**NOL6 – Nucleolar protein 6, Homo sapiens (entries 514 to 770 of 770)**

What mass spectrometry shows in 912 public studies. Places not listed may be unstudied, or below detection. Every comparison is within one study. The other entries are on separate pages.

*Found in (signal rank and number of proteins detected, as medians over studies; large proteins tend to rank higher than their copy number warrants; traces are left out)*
- peripheral blood mononuclear cells | #3700 of 6300 (1 study)
- brain | #3700 of 6300 (1 study)
- coronary artery endothelial cells | #3200 of 4800 (1 study)
- luminal progenitor cells | #3600 of 5800 (1 study)
- tonsil | #3300 of 5000 (1 study)
- CaOV3 cells | #3400 of 5000 (1 study)
- choroid plexus organoids | #3800 of 6300 (1 study)
- transplanted colon organoids | #3900 of 6700 (1 study)
- soleus muscle | #3600 of 5800 (1 study)
- low-grade serous ovarian carcinoma cell lines | #3500 of 5500 (1 study)
- neurons | #3700 of 5800 (1 study)
- pancreatic tumor | #4500 of 8200 (2 studies, 4300 to 4700)
- double-positive cells | #3800 of 5800 (1 study)
- liver metastasis | #4200 of 7000 (1 study)
- melanoma | #4400 of 7400 (2 studies, 4200 to 4700)
- metastatic pancreatic ductal adenocarcinoma tumor | #4400 of 7000 (1 study)
- iPSC-derived retinal pigment epithelium | #4600 of 7600 (1 study)
- HFFF-TERT fibroblasts (Homo sapiens with human cytomegalovirus) | #4600 of 7300 (1 study)
- medulloblastoma tumor | #4900 of 8300 (1 study)
- microglia | #4600 of 7200 (1 study)
- jejunal mucosa | #4500 of 6400 (1 study)
- kidney tubulointerstitium | #4700 of 6800 (1 study)
- synovial membrane | #4800 of 7000 (1 study)
- placenta barrier model | #4800 of 7000 (1 study)

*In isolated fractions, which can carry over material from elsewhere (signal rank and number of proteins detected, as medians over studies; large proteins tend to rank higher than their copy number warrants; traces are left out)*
- RPE1 cells, chromatin | #330 of 4600 (1 study)
- pancreatic cancer cell lines, nucleus | #270 of 2800 (1 study)
- Huh7 cells, nucleus | #390 of 4200 (1 study)
- HCT116 cells, nucleus | #320 of 2700 (3 studies, 300 to 330)
- HL-60 cells, nucleus | #240 of 1300 (1 study)
- naive pluripotent stem cells, chromatin | #530 of 5600 (1 study)
- foreskin fibroblasts, nucleus | #490 of 4500 (1 study)
- Huh7 cells, polysomes (Homo sapiens with Poliovirus) | #240 of 990 (1 study)
- KBM-7 cells, chromatin | #440 of 3200 (1 study)
- HAP1 cells, nucleus | #400 of 2400 (1 study)
- U2OS cells, chromatin | #490 of 3600 (2 studies, 320 to 650)
- HEK293 cells, chromatin | #570 of 4500 (1 study)
- U2OS cells, microtubule-enriched residue | #460 of 2800 (1 study)
- Huh7 cells, polysomes (Homo sapiens with Dengue virus) | #260 of 880 (1 study)
- HEK293 cells, Sarkosyl-soluble fraction | #540 of 3300 (1 study)
- SK-BR-3 cells, membranes | #460 of 2500 (1 study)
- H1299 cells, nuclear inclusions | #590 of 3300 (1 study)
- PNT2 cells, membranes | #620 of 3000 (1 study)
- metastatic melanoma tissue, extracellular vesicles | #930 of 6000 (1 study)
- iPSC-derived cardiac fibroblast matrix, decellularized extracellular matrix | #930 of 5700 (1 study)
- IMR-90 cells, insoluble fraction | #1100 of 7300 (1 study)
- MDA-MB-231 cells, nucleus | #980 of 4600 (1 study)
- SU-DHL-5 cells, chromatin | #840 of 3400 (1 study)
- fibroblasts, nucleus (Homo sapiens with Murine respirovirus) | #1200 of 6600 (1 study)
- fibroblasts, nucleus | #1200 of 6600 (1 study)
- HEK293 cells, nucleoplasm | #960 of 3400 (1 study)
- HEK293F cells, nucleus | #1300 of 5100 (1 study)
- engineered vascular tissue, ECM-enriched extract (guanidine) | #2100 of 7800 (1 study)
- HEK293T cells, microsomes | #1900 of 6400 (1 study)

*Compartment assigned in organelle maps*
- nucleus | U2OS cells, NCI-H1568 cells, NCI-H1975 cells, NCI-H2009 cells, NCI-H727 cells, Flp-In 293 cells, SGBS adipocytes, iNeurons, CFBE41o- cells
- nucleus, including nucleolus | HCC827 cells, MCF7 cells, NCI-H322 cells, U251 cells

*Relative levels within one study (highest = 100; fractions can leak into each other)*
- biliary tract cancer cell lines 100, pleura cancer cell lines 87, soft tissue cancer cell lines 76, liver cancer cell lines 71, down to bone cancer cell lines 43
- HCC2157 cells 100, HCC1599 cells 70, MDA-MB-231 cells 62, BT-549 cells 59, down to HCC1937 cells 45
- induced pluripotent stem cells 100, embryoid bodies 77, foreskin fibroblasts 47
- HL-60 cells 100, PLB-985 cells 91, SD-1 cells 76, NB4 cells 75, down to Mono-Mac-6 cells 40
- A375 cells 100, G-361 cells 77, SH-4 cells 57, RPMI-7951 cells 53, down to SK-MEL-3 cells 47
- KYSE-270 cells 100, SU.86.86 cells 82, TT cells 31, COR-L24 cells 24
- 2102Ep cells 100, embryonic stem cells 50, foreskin fibroblasts 15
- induced pluripotent stem cells 100, iPSC-derived endothelial cells 23, HUVEC 22
- HuH-1 cells 100, HuH-6 cells 92, PLC/PRF/5 cells 84, HepG2 cells 84, down to SNU-387 cells 30
- SK-MEL-2 cells 100, Jurkat cells 74, NCI-H1975 cells 60, SK-MEL-147 cells 60, down to LPS141 cells 42
- AsPC-1 cells 100, HPAC cells 90, PANC-1 cells 87, MIA PaCa-2 cells 64, down to SW1990 cells 42
- HuH-1 cells 100, Huh-6 cells 92, PLC/PRF/5 cells 83, HepG2 cells 83, down to SNU-387 cells 29
- astrocytes 100, GIN28 cells 67, GIN8 cells 56, GIN31 cells 42
- astrocytes membranes 100, GIN31 cells membranes 73, GIN28 cells membranes 70, GIN8 cells membranes 32
- ES-2 cells 100, OVSAHO cells 83, NIH:OVCAR-3 cells 80, A2780 cells 69, down to KURAMOCHI cells 31

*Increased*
- human A1847 ovarian cancer cells; thalidomide-degrader-resistant vs parental: 1.5-fold (n=4)
- human A549 cells; NS1 G184R vs NS1 G184 virus (F103/M106 background): 1.5-fold (n=6)
- primary B cells isolated from human peripheral blood and cultured; EBV infection (2 days) vs uninfected: 1.8-fold (n=3)
- primary B cells isolated from human peripheral blood and cultured; EBV infection (4 days) vs uninfected: 1.7-fold (n=3)
- primary B cells isolated from human peripheral blood and cultured; EBV infection (7 days) vs uninfected: 1.5-fold (n=3)
- primary B cells isolated from human peripheral blood and cultured; EBV infection (14 days) vs uninfected: 1.4-fold (n=3)
- primary B cells isolated from human peripheral blood and cultured; EBV infection (28 days) vs uninfected: 1.4-fold (n=3)
- primary chronic lymphocytic leukemia B cells from peripheral blood of patients, cultured ex vivo; 48 h after BCR stimulation vs before stimulation: 2-fold (n=6)
- primary chronic lymphocytic leukemia B cells from peripheral blood of patients, cultured ex vivo; 96 h after BCR stimulation vs before stimulation: 2.1-fold (n=6)
- extracellular vesicles isolated from the interstitium of human colon tissue; colon tumour vs non-tumour mucosa: 4.2-fold (n=10)
- colon tissue from colorectal cancer patients; colorectal cancer tumor vs adjacent normal tissue: 2.6-fold (n=45)
- laser-microdissected epithelial cells from human fallopian tube lesions and high-grade serous carcinoma; invasive carcinoma vs FOXJ1-negative epithelium: 1.7-fold (n=6)
- human HEK293T cells; cPDS vs untreated: 1.5-fold (n=5)
- human HFF-1 foreskin fibroblasts; HCMV infection (72 h) vs mock, in wild-type cells: 1.8-fold (n=4)
- polysomes isolated from human Huh7 cells; poliovirus (4 h) vs mock: 1.6-fold (n=3)
- human induced pluripotent stem cells 201B7 vs human dermal fibroblasts HDF1388 in culture; iPSC 201B7 vs parental dermal fibroblasts: 3.2-fold (n=3)
- human Jurkat T cells; activation for 6 h vs unstimulated: 1.8-fold (n=3)
- primary non-small cell lung tumours from patients; squamous cell carcinoma vs adenocarcinoma: 1.5-fold (n=24)
- IL-2 expanded human MAIT cells isolated from blood and cultured; stimulation (anti-CD3/CD28, IL-12, IL-18, 18 h) vs IL-2 only: 1.6-fold (n=4)
- primary human myotubes differentiated in culture from skeletal muscle myoblasts in serum-free medium; IGF1 supplementation vs none, day 3 of differentiation: 1.5-fold (n=4)
- human PANC-1 pancreatic cancer cells; PRLX-93936 (500 nM, 10 h) vs DMSO: 1.6-fold (n=3)
- laser-microdissected cells from formalin-fixed prostate tissue of a patient with signet ring cell carcinoma; signet ring carcinoma cells vs non-cancerous epithelial cells: 2.7-fold (n=3)
- human induced pluripotent stem cell-derived retinal pigment epithelium monolayers; 12 h after enzymatic dissociation vs undissociated monolayer: 1.7-fold (n=3)
- human induced pluripotent stem cell-derived retinal pigment epithelium monolayers; 48 h after enzymatic dissociation vs undissociated monolayer: 1.6-fold (n=3)

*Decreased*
- human 22Rv1 prostate cancer cells vs human RWPE-1 benign prostate epithelial cells; 22Rv1 prostate cancer cells vs benign RWPE-1 cells, both in MEM: 1.6-fold (n=3)
- human A549 cells; PR8 virus with NS1 F103/M106 infection vs mock: 1.7-fold (n=6)
- human ASC/TERT1 adipose-derived mesenchymal stem cells carrying an empty vector; osteogenic induction for 14 days vs growth medium (day 0), mock control cells: 1.5-fold (n=3)
- human ASC/TERT1 adipose-derived mesenchymal stem cells carrying a control shRNA vector; osteogenic induction for 14 days vs growth medium (day 0), control shRNA cells: 1.7-fold (n=3)
- brain organoids derived from human induced pluripotent stem cells; prototypic OROV BeAn infection vs mock: quantified only in Mock (n=3)
- brain organoids derived from human induced pluripotent stem cells; novel reassortant OROV infection vs mock: quantified only in Mock (n=3)
- human BT-549 breast cancer cells vs human MCF-10A breast epithelial cells; BT-549 triple-negative breast cancer cells vs non-tumorigenic MCF-10A cells: 1.9-fold (n=9)
- human cerebral organoids derived from stem cells; day 25 vs day 0 of differentiation: 1.6-fold (n=4)
- human cerebral organoids derived from stem cells; day 43 vs day 0 of differentiation: 2-fold (n=4)
- human cerebral organoids derived from stem cells; day 70 vs day 0 of differentiation: 2.3-fold (n=4)
- human cerebral organoids derived from stem cells; day 120 vs day 0 of differentiation: 2.3-fold (n=4)
- primary human coronary artery endothelial cells cultured for 7 days; 1% O2 vs 20% O2 for 7 days: 1.6-fold (n=5)
- 10-week cortical organoids differentiated from human induced pluripotent stem cells vs human induced pluripotent stem cells (UCLiOO017-A-1 line); cortical organoids (IDMA medium) vs undifferentiated iPSCs: 24-fold (n=3)
- human Daoy medulloblastoma cells; LIN28B siRNA vs non-targeting control siRNA: 1.5-fold (n=3)
- human neural stem cells differentiated in culture for 14 days vs human neural stem cells in culture; 14 days of differentiation (PBS) vs undifferentiated: 1.9-fold (n=3)
- embryoid bodies differentiated from human H9 embryonic stem cells vs human H9 embryonic stem cells; embryoid body differentiation vs undifferentiated stem cells: 1.4-fold (n=3)
- embryoid bodies differentiated from human HS980 embryonic stem cells vs human HS980 embryonic stem cells; embryoid body differentiation vs undifferentiated stem cells: 1.5-fold (n=3)
- FACS-sorted erythroid cells from in vitro differentiation of human CD34+ hematopoietic stem and progenitor cells; polychromatophilic stage vs late basophilic stage: 1.5-fold (n=4)
- human HEK293T cells; chronic heat stress 39 °C for 4 days vs 37 °C, wild type: 1.5-fold (n=3)
- human HEK293T cells; chronic heat stress 39 °C for 4 days vs 37 °C, Hsp90α knockout: 2-fold (n=3)
- human HEK293T cells; chronic heat stress 39 °C for 4 days vs 37 °C, Hsp90β knockout: 2-fold (n=3)
- human HEK293T cells; MG132 vs DMSO in complete medium: 1.6-fold (n=4)
- CD34-positive hematopoietic stem cells from mobilized peripheral blood of healthy donors, expanded in vitro; 14 days on 3D PDMS scaffolds vs day 0: 1.5-fold (n=4)
- human HL-60 clone 15 cells; sodium butyrate (0.5 mM, 5 days) vs undifferentiated: 2.2-fold (n=4)
- human HL-60 clone 15 cells; sodium butyrate plus IL-5 (5 days) vs undifferentiated: 2.1-fold (n=4)
- human HT-1080 fibrosarcoma cells; miR-940 overexpression vs control pre-miR transfection: 2.4-fold (n=4)
- human hTERT RPE-1 retinal pigment epithelial cells; ionizing radiation-induced senescence vs proliferating cells: 2-fold (n=4)
- human imBMEP-A immortalized bone marrow erythroid progenitor cells; day 7 vs day 0 of differentiation: 10-fold (n=8)
- proliferative early-passage human IMR90 lung fibroblasts; DMAG-17 (3 days) vs untreated: 2.1-fold (n=3)
- induced hepatocytes differentiated from human iPSCs in culture vs human induced pluripotent stem cells; induced hepatocytes vs iPSCs, both control: 1.6-fold (n=5)
- human hiPSC-derived Ngn2-induced neurons vs human hiPSCs; Ngn2-induced neurons (18 days) vs hiPSCs: 4.7-fold (n=2)
- H9 human embryonic stem cells differentiating into induced neurons by NGN2 induction; day 1 vs day 0 of neuronal differentiation: 1.9-fold (n=2)
- H9 human embryonic stem cells differentiating into induced neurons by NGN2 induction; day 2 vs day 0 of neuronal differentiation: 2.8-fold (n=2)
- H9 human embryonic stem cells differentiating into induced neurons by NGN2 induction; day 4 vs day 0 of neuronal differentiation: 3.2-fold (n=2)
- H9 human embryonic stem cells differentiating into induced neurons by NGN2 induction; day 6 vs day 0 of neuronal differentiation: 3.8-fold (n=2); this study has 3 more such comparisons
- human iPSC-derived NGN2-induced glial-free excitatory neurons (igNeurons) differentiated from iPSCs; 9 days of differentiation vs undifferentiated iPSCs: 5.9-fold (n=3)
- human iPSC-derived NGN2-induced glial-free excitatory neurons (igNeurons) differentiated from iPSCs; day 40 neurons vs undifferentiated iPSCs: 7.8-fold (n=3)
- human iPSC-derived cells carrying doxycycline-inducible NGN2, cultured feeder-free; day 7 of neuronal induction vs undifferentiated iPSCs: 2.4-fold (n=3)
- human iPSC-derived cells carrying doxycycline-inducible NGN2, cultured feeder-free; day 14 of neuronal induction vs undifferentiated iPSCs: 2.3-fold (n=3)
- human iPSC-derived cardiomyocytes; day 60 vs day 5 of maturation, wild type: 9.8-fold (n=3)
- human iPSC-derived cardiomyocytes; day 60 vs day 5 of maturation, cTnC D65A mutant: 4.9-fold (n=3)
- human iPSC-derived endothelial cells vs human induced pluripotent stem cells; iPSC-derived endothelial cells (day 21) vs undifferentiated iPSCs: 3.4-fold (n=3)
- human induced pluripotent stem cells differentiated into keratinocytes in culture; day 17 of differentiation vs day 0: 2.7-fold (n=5)
- human KOLF2.1J iPSCs differentiated into neurons in culture; day 7 of neuronal differentiation vs undifferentiated iPSCs: 1.9-fold (n=5)
- human KOLF2.1J iPSCs differentiated into neurons in culture; day 10 of neuronal differentiation vs undifferentiated iPSCs: 3-fold (n=5)
- human KOLF2.1J iPSCs differentiated into neurons in culture; day 14 of neuronal differentiation vs undifferentiated iPSCs: 3.2-fold (n=5)
- human KOLF2.1J iPSCs differentiated into neurons in culture; day 21 of neuronal differentiation vs undifferentiated iPSCs: 3.3-fold (n=5)
- human KOLF2.1J iPSCs differentiated into neurons in culture; day 28 of neuronal differentiation vs undifferentiated iPSCs: 4.5-fold (n=5)
- human iPSC-derived (KOLF2.1J) neurons differentiated for 21 days; HSV-1 (MOI 0.1, 5 days) vs mock infection: 1.6-fold (n=3)
- human Ff-I01 iPSCs differentiated into hepatocyte-like cells in 2D culture; day 17 of differentiation vs day 0 iPSCs: 1.7-fold (n=2)
- human Ff-I01 iPSCs differentiated into hepatocyte-like cells in 2D culture; day 21 of differentiation vs day 0 iPSCs: 2.2-fold (n=3)
- human jejunal enteroids derived from adult stem cells; apical-out suspension culture vs Matrigel culture, both in differentiation medium for 6 days: 6-fold (n=4)
- lysosomes isolated by Lyso-IP from human K562 CRISPRi cells (total lysosomal extract); MYLIP knockdown vs non-targeting control: 1.9-fold (n=3)
- lysosomes isolated by Lyso-IP from human K562 CRISPRi cells (total lysosomal extract); ATP6V1E1 knockdown vs non-targeting control: 2.2-fold (n=3)
- human LNCaP cells grown in charcoal-stripped serum medium; 10 nM R1881 vs ethanol vehicle: 1.6-fold (n=3)
- human LUHMES cells differentiated towards neurons in culture; day 15 of differentiation vs day 0, wild type: 5.2-fold (n=3)
- human MCF10A cells; TGF-β1 (10 days) vs untreated: 1.4-fold (n=2)
- human MCF-7 breast cancer cells FACS-sorted from 3D spheroids; co-culture with neural progenitor cells vs spheroids alone: 1.4-fold (n=4)
- human MCF7 breast cancer cells; long-term estrogen-deprived (LTED) vs parental, both serum-starved and unstimulated: 1.7-fold (n=3)
- human MCF7 breast cancer cells; long-term estrogen-deprived (LTED) cells in their own estrogen-free medium vs parental cells in normal medium: 1.8-fold (n=3)
- human MCF7 breast cancer cells; long-term estrogen deprivation vs parental regular medium: 1.9-fold (n=3)
- human MDA-MB-231 breast cancer cells; palbociclib (7 days) vs DMSO, in serum-containing medium: 2.2-fold (n=2)
- human MDA-MB-231 breast cancer cells; palbociclib (7 days) vs DMSO, serum-free medium for the last 24 h: 1.6-fold (n=3)
- human MDA-MB-231 breast cancer cells; actinomycin D (18 h) vs untreated: 2.2-fold (n=5)
- human MDA-MB-231 breast cancer cells; BMH-21 (18 h) vs untreated: 2.4-fold (n=5)
- human MDA-MB-231 breast cancer cells vs human MCF-10A breast epithelial cells; MDA-MB-231 triple-negative breast cancer cells vs non-tumorigenic MCF-10A cells: 2.7-fold (n=9)
- primary human myotubes differentiated in culture from skeletal muscle myoblasts in serum-free medium; IGF1 supplementation vs none, day 7 of differentiation: 2-fold (n=4)
- primary human myotubes differentiated in culture from skeletal muscle myoblasts in serum-free medium; day 10 vs day 1 of differentiation, with IGF1: 2.4-fold (n=4)
- neural progenitor cells differentiated from human induced pluripotent stem cells vs human induced pluripotent stem cells; neural progenitor cells vs pluripotent stem cells: 2.5-fold (n=6)
- 3D neural stem cell spheroids derived from human SBAD2 iPSCs by neural induction vs human SBAD2 induced pluripotent stem cells; day 21 neural stem cells vs day 0 iPSCs: 7.5-fold (n=5)
- human OV231 ovarian cancer cells; wheldone (1 µM, 24 h) vs DMSO: 1.5-fold (n=3)
- human PANC-1 pancreatic cancer cells; RMC-7977 (168 h) vs DMSO: 1.6-fold (n=3)
- human PaTu-8902 pancreatic cancer cells; 500 nM brequinar (24 h) vs DMSO: 1.4-fold (n=3)
- human PaTu-8902 pancreatic cancer cells; 5 uM brequinar (24 h) vs DMSO: 2.9-fold (n=3)
- human PaTu-8902 pancreatic cancer cells; 500 nM brequinar (7 days) vs DMSO: 3.6-fold (n=3)
- human PaTu-8902 pancreatic cancer cells; 5 uM brequinar (7 days) vs DMSO: 6.9-fold (n=3)
- human PaTu-8988T pancreatic cancer cells; 5 uM brequinar (24 h) vs DMSO: 2.2-fold (n=3)
- human ReNcell neural stem cells differentiated into neurons; day 3 vs day 0 of neuronal induction, 2D culture: 1.7-fold (n=2)
- human ReNcell neural stem cells differentiated into neurons; day 8 vs day 0 of neuronal induction, 2D culture: 2.3-fold (n=2)
- human ReNcell neural stem cells differentiated into neurons; day 18 vs day 0 of neuronal induction, 2D culture: 2-fold (n=2)
- human ReNcell neural stem cells differentiated into neurons; day 3 vs day 0 of neuronal induction, 3D culture: 1.6-fold (n=2)
- human ReNcell neural stem cells differentiated into neurons; day 8 vs day 0 of neuronal induction, 3D culture: 1.3-fold (n=2)
- human RPE1 cells arrested in G1 with palbociclib; palbociclib 6 days vs 2 days: 1.3-fold (n=3)
- human SH-SY5Y neuroblastoma cells; differentiated vs undifferentiated, wild type: 1.9-fold (n=3)
- human SH-SY5Y neuroblastoma cells; retinoic acid then retinoic acid plus TPA in 3% FBS for 6 days vs undifferentiated: 1.6-fold (n=3)
- human SW620 colorectal cancer cells; oxaliplatin vs untreated, both with scramble siRNA: 21-fold (n=3)
- human SW620 colorectal cancer cells; oxaliplatin vs untreated, both with OGT knockdown: 13-fold (n=3)
- PMA-differentiated human THP-1 macrophages vs human THP-1 cells; PMA-differentiated M0 macrophages vs undifferentiated THP-1 monocytes: 1.6-fold (n=3)
- human U1 promonocytic cells latently infected with HIV-1; DON vs untreated: 1.6-fold (n=3)
- human U1 promonocytic cells latently infected with HIV-1; DON plus prostratin vs untreated: 1.8-fold (n=3)
- human U937 promonocytic cells; DON vs untreated: 1.6-fold (n=3)
- human U937 promonocytic cells; DON plus prostratin vs untreated: 1.7-fold (n=3)
- human WI-38 fibroblast cells; aging vs control: 1.8-fold

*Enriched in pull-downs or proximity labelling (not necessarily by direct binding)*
- pull-downs from cultured human cells; RPS3 pull-down vs control pull-down, both with PR20 treatment: quantified only in RPS3 + PR20 (n=3)
- GFP pull-downs from chromatin-enriched fractions of human cells; GFP-ELOF1 pull-down vs GFP alone, after UV: 3.3-fold (n=4)
- GFP pull-downs from chromatin-enriched fractions of human cells; mutant GFP-ELOF1 pull-down vs GFP alone, after UV: 5.4-fold (n=4)
- RNA pull-downs from nuclear extract of human cultured cells; AMANZI G RNA pull-down vs sense control RNA pull-down: 2.2-fold (n=3)
- engineered vascular tissues (fibrin-based 3D hydrogels) from primary human aortic smooth muscle cells, deglycosylated; guanidine-extracted ECM-enriched fraction vs tissue lysis buffer soluble fraction: 5.6-fold (n=7)
- tagged-bait pull-downs from human Flp-In T-REx 293 cells; ADAR1 p110 wild-type bait vs GFP control bait, no interferon: quantified only in p110 WT untreated (n=3)
- tagged-bait pull-downs from human Flp-In T-REx 293 cells; ADAR1 p150 wild-type bait vs GFP control bait, no interferon: quantified only in p150 WT untreated (n=2)
- tagged-bait pull-downs from human Flp-In T-REx 293 cells; ADAR1 p110 wild-type bait vs GFP control bait, interferon treated: quantified only in p110 WT IFN (n=3)
- tagged-bait pull-downs from human Flp-In T-REx 293 cells; ADAR1 p150 wild-type bait vs GFP control bait, interferon treated: quantified only in p150 WT IFN (n=3)
- BioID proximity-labeling pull-downs from human Flp-In T-REx 293 cells; BirA-ADAR1 p110 vs BirA-GFP, both poly(I:C) treated: quantified only in p110 poly(I:C) (n=3)
- lncRNA RAP-MS pull-downs from human foreskin fibroblasts lytically infected with HCMV Toledo; RNA4.9 sense probe vs antisense probe: quantified only in RNA4.9 sense (n=2)
- anti-HA pull-downs from formaldehyde-crosslinked human HAP1 cells; SRBD1-HA pull-down vs parental cells without HA tag: 2.4-fold (n=4)
- anti-IGF2BP3 or control IgG immunoprecipitates from human HCT116 cells; anti-IGF2BP3 pull-down vs control IgG, DMSO vehicle: 19-fold (n=3)
- anti-IGF2BP3 or control IgG immunoprecipitates from human HCT116 cells; anti-IGF2BP3 pull-down with RNase wash vs control IgG, DMSO vehicle: 35-fold (n=3)
- anti-GFP pull-downs from human HCT116 cells; UTP4-GFP pull-down vs control: 6.4-fold (n=3)
- anti-GFP pull-downs from human HCT116 cells; RPS3A-GFP pull-down vs untagged control: 4-fold (n=3)
- anti-FLAG immunoprecipitates from human HEK293 cells expressing FLAG-PYROXD1 vs anti-FLAG immunoprecipitates from human HEK293 cells (parental); FLAG-PYROXD1 pull-down vs parental control, with NADP+: 2.1-fold (n=3)
- StrepTactin pull-downs from human HEK293 Flp-In T-REx cells; wild-type FUBI-eS30-StHA pull-down vs HASt-GFP pull-down: quantified only in FUBI-eS30 WT (n=3)
- StrepTactin pull-downs from human HEK293 Flp-In T-REx cells; G73,74A FUBI-eS30-StHA pull-down vs HASt-GFP pull-down: quantified only in G73,74A mutant (n=3)
- StrepTactin pull-downs from human HEK293 Flp-In T-REx cells; G74V FUBI-eS30-StHA pull-down vs HASt-GFP pull-down: quantified only in G74V mutant (n=3)
- anti-HA pull-downs from human HEK293 cells; wild-type HA-N-MYC pull-down vs control pull-down: 2.2-fold (n=2)
- streptavidin pull-downs of biotinylated proteins from human HEK293 Flp-In T-REx cells expressing FLAG-TurboID constructs; full-length RNPS1-TurboID vs NLS-TurboID control: quantified only in RNPS1 full-length (n=4)
- streptavidin pull-downs from human HEK293 cells; EHMT2-BirA*Flag pull-down vs BirA*Flag alone: 3.2-fold (n=3)
- human HEK293T cells, nucleus proximity-labeling samples; BmTyr with Cu labeling vs untransfected: 9.5-fold (n=3)
- anti-GFP co-IPs from human HEK293T cells expressing eGFP-tagged proteins; wild-type eGFP-FUS co-IP vs FLAG-eGFP control co-IP: 6.2-fold (n=3)
- anti-GFP co-IPs from human HEK293T cells expressing eGFP-tagged proteins; P525L eGFP-FUS co-IP vs FLAG-eGFP control co-IP: 10-fold (n=3)
- human 293T cells; organic solvent extraction of cross-linked nucleic acid-protein complexes vs total cell lysate: 3.6-fold (n=3)
- anti-FLAG pull-downs from human HEK293T cells; 3xFLAG-PDCD11 pull-down vs empty FLAG vector, with non-targeting siRNA: quantified only in PDCD11 siCTRL (n=3)
- anti-FLAG pull-downs from human HEK293T cells; 3xFLAG-RRP1B pull-down vs empty FLAG vector, with non-targeting siRNA: quantified only in RRP1B siCTRL (n=3)
- anti-GFP chromatin pull-downs from human HEK293T cells with doxycycline-induced GFP-tagged protein; ZBTB7A-GFP pull-down vs GFP alone: quantified only in ZBTB7A-GFP (n=2)
- anti-FLAG pull-downs from human HEK293T cells; FLAG-TTC30B pull-down vs untagged Cas9 control pull-down: 2.5-fold (n=6)
- anti-FLAG pull-downs from human HEK293T cells, serum starved for 16 h; FLAG-TTC30B pull-down vs untagged control: 2.5-fold (n=6)
- anti-dsRNA antibody pull-downs from RNase T1-treated human HEK293T cell lysate; K1 anti-dsRNA antibody pull-down vs control, after RNase T1 treatment: quantified only in K1 antibody (n=4)
- anti-FLAG pull-downs from human HEK293T cells; Flag-YTHDC1 pull-down vs empty vector pull-down: 3.6-fold (n=3)
- anti-HA pull-downs from human Huh7.5 hepatoma cells; HA-tagged IGF2BP2 pull-down vs empty-vector control pull-down, mock-infected: quantified only in IGF2BP2 mock (n=5)
- anti-HA pull-downs from human Huh7.5 hepatoma cells; HA-tagged IGF2BP2 pull-down vs empty-vector control pull-down, Zika virus-infected: quantified only in IGF2BP2 ZIKV (n=5)
- immunoprecipitates from human JJN3 myeloma cells; anti-DCAF1 pull-down vs IgG pull-down, VPR08 (150)-treated cells: 3.1-fold (n=3)
- anti-GFP pull-downs from human MDA-MB-231 breast cancer cells stably expressing GFP or GFP-PRICKLE1; GFP-PRICKLE1 pull-down vs GFP alone: quantified only in GFP-PRICKLE1 (n=2)
- human Group 3 medulloblastoma cells; NDP52 IP vs control IP, both irradiated: 5.2-fold (n=3)
- streptavidin pull-downs of biotinylated proteins from human MRC-5/hTERT lung fibroblasts expressing TurboID fusions; IRF9-TurboID vs TurboID-GFP, both with IFN-α2 for 20 min: quantified only in IRF9 20 min (n=3)
- StcE E447D mucin pull-downs from human OVCAR-3 ovarian cancer cell lysate vs human OVCAR-3 ovarian cancer cell lysate; StcE E447D pull-down vs unenriched lysate: 12-fold (n=3)
- pull-downs from nuclear and chromatin lysates of human THP-1 cells; CDK11 pull-down vs rabbit IgG, DMSO-treated cells: quantified only in CDK11 DMSO (n=3)
- pull-downs from nuclear and chromatin lysates of human THP-1 cells; CDK11 pull-down vs rabbit IgG, OTS964-treated cells: quantified only in CDK11 OTS964 (n=3)
- streptavidin pull-downs from human U2OS Flp-In T-REx cells expressing TurboID fusions, induced with tetracycline for 24 h; TurboID-TAp53β pull-down vs TurboID alone: 3.7-fold (n=3)
- streptavidin pull-downs from human U87MG glioma cells; surface-biotinylated capture vs control capture, normoxia: 3.7-fold (n=3)
- streptavidin pull-downs from human U87MG glioma cells; endocytosed biotinylated capture vs control capture, normoxia: 3-fold (n=3)

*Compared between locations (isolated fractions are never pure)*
- Homo sapiens; embryonal carcinoma cells vs foreskin fibroblasts: 7-fold higher (n=3)
- Homo sapiens CD4+ T cells; nucleus vs cytosol, resting cells: 17-fold higher (n=3)
- Homo sapiens cultured cells; nucleus vs cytoplasm in mock-infected cells: 400-fold higher (n=4)
- Homo sapiens; cultured fibroblasts vs cultured keratinocytes: 2.8-fold lower (n=5)
- Homo sapiens; embryonic stem cells vs foreskin fibroblasts: 3.2-fold higher (n=3)
- laser-microdissected epithelial cells from human fallopian tube lesions and high-grade serous carcinoma; FOXJ1-positive vs FOXJ1-negative epithelium: 1.6-fold lower (n=25)
- Homo sapiens; fibroblasts vs iPSCs: 2.1-fold lower (n=3)
- Homo sapiens; foreskin fibroblasts vs HS980 embryonic stem cells: 1.3-fold lower (n=3)
- Homo sapiens; HepG2 cells vs PH5CH hepatocytes: 1.9-fold higher (n=3)
- Homo sapiens; HLE cells vs PH5CH hepatocytes: 1.5-fold higher (n=3)
- Homo sapiens; HT-29 cells vs iPSCs: 1.3-fold lower (n=3)
- Homo sapiens; HUVECs vs iPSCs: 3.5-fold lower (n=3)
- Homo sapiens; KURAMOCHI vs OVSAHO cells: 2.5-fold lower (n=6)
- Homo sapiens; KURAMOCHI vs NIHOVCAR3 cells: 2.4-fold lower (n=6)
- human neural stem cells; nucleus vs whole cell input: 1.7-fold higher (n=4)
- Homo sapiens; SCC-25 cells vs HSC-6 cells: 1.6-fold lower (n=3)

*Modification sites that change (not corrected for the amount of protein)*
- K93 acetylation (Q9H6R4): human HAP1 cells; HDAC3 knockout with catalytically inactive HDAC3 vs wild type: 1.7-fold higher (n=3)
- S283 phosphorylation (Q9H6R4): human D425 medulloblastoma cells; Prostetin (250 nM, 1 h) vs DMSO, both stimulated with bFGF: 1.6-fold lower (n=3)
- S283 phosphorylation (Q9H6R4): human RPE-1 retinal pigment epithelial cells; DYRK1A(WT)-SFB overexpression vs parental: 1.9-fold higher (n=4)
- S283 phosphorylation (Q9H6R4): human RPE-1 retinal pigment epithelial cells; kinase-dead DYRK1A(K188R)-SFB vs wild-type DYRK1A-SFB overexpression: 1.7-fold lower (n=4)
- S289 phosphorylation (Q9H6R4): human RPE-1 retinal pigment epithelial cells; kinase-dead DYRK1A(K188R)-SFB vs wild-type DYRK1A-SFB overexpression: 1.5-fold lower (n=4)
- S811 phosphorylation (Q9H6R4): human BT-474 cells; 10% serum (10 min) vs untreated: 3.2-fold higher (n=4)
- S811 phosphorylation (Q9H6R4): human pluripotent stem cells differentiating into cerebral organoids; 4 days vs 0 min of differentiation: 1.8-fold lower (n=4)
- S811 phosphorylation (Q9H6R4): human pluripotent stem cells differentiating into cerebral organoids; 8 days vs 0 min of differentiation: 1.8-fold lower (n=4)